Os04g0606000, OSJNBa0035M09.5 protein, Oryza sativa

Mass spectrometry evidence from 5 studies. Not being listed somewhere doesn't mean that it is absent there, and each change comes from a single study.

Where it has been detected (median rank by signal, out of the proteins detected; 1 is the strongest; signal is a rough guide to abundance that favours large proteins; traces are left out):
leaf [#2100 of 7700 (4 studies, 1600 to 6100)]
seed [#2200 of 6000 (1 study)]
seedling [#2600 of 4200 (1 study)]